## Ptprb, Receptor-type tyrosine-protein phosphatase beta, Mus musculus

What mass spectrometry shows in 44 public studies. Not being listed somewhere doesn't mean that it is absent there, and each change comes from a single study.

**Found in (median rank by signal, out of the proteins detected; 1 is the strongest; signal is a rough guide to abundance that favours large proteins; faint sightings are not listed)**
- liver sinusoidal endothelial cells [rank 540 of 6500 (1 study)]
- liver endothelial cells [rank 640 of 4100 (1 study)]
- subcutaneous adipose tissue [rank 950 of 8700 (1 study)]
- visceral adipose tissue [rank 1100 of 8700 (1 study)]
- glomerular endothelial cells [rank 960 of 4000 (1 study)]
- bEnd.3 cells [rank 1100 of 5300 (2 studies, 640 to 1600)]
- brain endothelial cells [rank 1200 of 5500 (3 studies, 1200 to 4300)]
- RAW264.7 cells (Mus musculus with Streptococcus suis) [rank 960 of 2800 (1 study)]
- cardiac endothelial cells [rank 890 of 2100 (1 study)]
- glomeruli [rank 2200 of 9700 (1 study)]
- blood plasma [rank 1500 of 2400 (1 study)]
- kidney glomerulus [rank 3000 of 8800 (1 study)]
- cortical GFP-negative cells [rank 1800 of 3200 (1 study)]
- glomerulus [rank 3300 of 6200 (2 studies, 1900 to 4600)]
- striatum [rank 3700 of 7800 (1 study)]
- lung [rank 3300 of 6300 (11 studies, middle half 2100 to 3900)]
- liver [rank 4700 of 7200 (5 studies, 2500 to 6500)]
- forebrain [rank 5000 of 7600 (1 study)]
- kidney [rank 6700 of 11000 (1 study)]

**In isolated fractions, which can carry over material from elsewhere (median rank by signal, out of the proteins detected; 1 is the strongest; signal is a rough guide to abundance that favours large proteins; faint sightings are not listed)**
- dermal microvascular endothelial cells, extracellular vesicles [rank 18 of 3300 (1 study)]
- embryonic fibroblasts, cell surface [rank 51 of 570 (1 study)]
- brain endothelial cells, extracellular vesicles [rank 450 of 4900 (1 study)]
- brain endothelial cells, culture medium [rank 380 of 2000 (1 study)]
- small intestinal epithelial cells, membranes [rank 1800 of 6400 (1 study)]

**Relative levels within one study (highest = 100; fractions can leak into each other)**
- glomerular endothelial cells 100

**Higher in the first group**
- Compound 27 Elovl1 inhibitor (5 days) vs vehicle, in cytoplasmic fraction of bone marrow cells from INR leukemic mice co-cultured with bone marrow endothelial cells: 2x (n=3)
- Compound 27 Elovl1 inhibitor (7 days) vs vehicle, in membrane fraction of bone marrow cells from INR leukemic mice co-cultured with bone marrow endothelial cells: 2.2x (n=3)

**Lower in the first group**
- medium from Atg7 knockout adipocytes vs medium from wild type adipocytes, both on high-fat diet, in medium conditioned for 24 h by gonadal white adipose tissue adipocytes from high-fat-diet-fed mice: 3.1x (n=4)
- hepatocyte Tsc1 knockout with RagA GTP vs wild type, in livers of adult female mice after 24 h fasting: 1.4x (n=4)

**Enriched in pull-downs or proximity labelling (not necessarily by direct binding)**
- FZD4-BioID pull-down vs GFP-BioID pull-down, in streptavidin pull-downs of V5-FZD4-BioID from mouse bEnd.3 brain endothelial cells vs streptavidin pull-downs of GFP-BioID from mouse bEnd.3 brain endothelial cells: 3.2x (n=2)

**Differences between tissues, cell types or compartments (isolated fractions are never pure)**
- isolated brain endothelial cells vs full brain tissue, in Mus musculus: 3.3x higher (n=4)
- lung vs liver, ZT10, in Mus musculus nuclear extract: quantified only in Lung ZT10 (n=3)
- podocytes vs endothelial cells, in Mus musculus: quantified only in endothelial (n=5)